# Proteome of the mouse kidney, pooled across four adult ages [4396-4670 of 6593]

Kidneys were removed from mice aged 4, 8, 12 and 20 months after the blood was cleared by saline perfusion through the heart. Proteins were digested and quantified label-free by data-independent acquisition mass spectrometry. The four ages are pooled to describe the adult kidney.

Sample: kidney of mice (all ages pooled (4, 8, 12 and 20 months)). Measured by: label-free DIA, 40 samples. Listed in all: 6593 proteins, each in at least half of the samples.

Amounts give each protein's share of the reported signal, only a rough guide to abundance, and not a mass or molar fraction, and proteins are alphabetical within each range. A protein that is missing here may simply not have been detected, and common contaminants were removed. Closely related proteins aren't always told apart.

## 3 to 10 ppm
* 2210010C04Rik
* Abcc6
* Abhd2
* Acacb
* Adap2
* Ago1
* Akap10
* Alg10b
* Alkbh5
* Angel2
* Ankrd28
* Ap1s3
* Aqr
* Arfgap3
* Arl8a
* Armc8
* Aspg
* Atg4b
* Atp11c
* Atp1a2
* Atp6v0a2
* B3gat3
* B4galt1
* Bag5
* Bccip
* Bloc1s4
* Bltp3b
* Bnip1
* Bnip3
* Borcs5
* Bpnt2
* Brd4
* Brix1
* Bud31
* Carm1
* Cckar
* Cd2bp2
* Cd59a
* Cdc42bpg
* Cdcp1
* Cdh5
* Cfdp1
* Cggbp1
* Chrac1
* Cnot9
* Cog4
* Col1a1
* Cpeb4
* Crls1
* Crnkl1
* Cstf3
* Cwf19l1
* Daam1
* Dennd4c
* Dgkz
* Dnajb1
* Dnajb12
* Dnajc10
* Dock5
* Dus3l
* Dusp22
* Dynlt1
* Eef1akmt1
* Emilin1
* Eml4
* Exosc9
* Fabp7
* Fads3
* Fam185a
* Fam210b
* Fam91a1
* Fbxo3
* Fbxo7
* Fen1
* Fgfr1op2
* Frmpd4
* Gale
* Ganc
* Gatad2b
* Gdpgp1
* Gimap8
* Glipr2
* Gnmt
* Gpat3
* Grk2
* Grtp1
* Gspt2
* Gtf2f1
* Gtf3c5
* H2-Q10
* Habp4
* Hdc
* Hectd4
* Hnf1b
* Hycc2
* Ifitm2
* Ift22
* Igf2bp2
* Ighv6-6
* Igtp
* Ikbkg
* Ints1
* Ints3
* Ipo11
* Jak1
* Jam3
* Kbtbd11
* Kcmf1
* Kcnk1
* Kdm6a
* Kidins220
* Klhl9
* Ktn1
* Larp7
* Ldlrap1
* Leprot
* Lgals8
* Lin7a
* Lsr
* Luc7l
* Lyrm7
* Lyz1
* Mettl9
* Mgat3
* Mgp
* Mib1
* Mief1
* Mindy3
* Misp
* Mrpl34
* Mrpl57
* Msl1
* Mtmr10
* Mtus1
* Myo15b
* Nbas
* Ncald
* Ncbp3
* Nectin1
* Nelfcd
* Nfia
* Nfib
* Ninj1
* Nkain4
* Nmnat1
* Nop10
* Nop2
* Npr1
* Nr3c1
* Nt5dc1
* Nudcd1
* Nudt9
* Nup107
* Nup153
* Nup214
* Nup54
* Osbpl11
* Ovca2
* Oxr1
* Pak4
* Pakap
* Papln
* Pex7
* Pfkfb2
* Phkb
* Phykpl
* Pigr
* Pip4k2b
* Pkp3
* Plin1
* Polr2e
* Polr2g
* Ppie
* Ppp1r12b
* Ppp1r2
* Prkg1
* Prnp
* Prph
* Ptcd1
* Ptdss1
* Qrich1
* Qsox1
* Rab13
* Rab19
* Rab9a
* Rac2
* Rbm10
* Rcn1
* Reg1
* Rela
* Relch
* Rem1
* Retreg2
* Rftn1
* Rnaseh2b
* Rnf11
* Rpa3
* Rptor
* Rpusd3
* Rsl1d1
* Rtkn
* Sbf1
* Scrn1
* Selenof
* Selenos
* Serinc1
* Serpind1
* Sh3gl2
* Slc15a4
* Slc17a5
* Slc25a25
* Slc25a31
* Slc2a9
* Slc35f2
* Slco2a1
* Smchd1
* Smpd1
* Smyd5
* Snx29
* Spg21
* Sqle
* Sqstm1
* Srxn1
* Steap3
* Stmn1
* Stn1
* Strn4
* Sumf1
* Sumf2
* Sumo3
* Syf2
* Syn2
* Synrg
* Syp
* Tacc2
* Tanc1
* Tap1
* Tax1bp3
* Tbc1d2b
* Tfcp2
* Tmem63b
* Tmem72
* Tnfaip2
* Top3b
* Trim3
* Trip11
* Trmt1
* Trmt2a
* Trmt61a
* Ttc19
* Ttc4
* Tubg1
* Tyw1
* Ubap1
* Ube3c
* Ube4b
* Ubxn4
* Ubxn7
* Usp30
* Vps33b
* Vwde
* Wdr20
* Wdr41
* Wdr44
* Wipi1
* Wwc2
* Wwp1
* Yipf6
* Yy1
* Zc3h15
* Zc3hc1
* Zfyve1
* Zhx3
* Znf22
* Zng1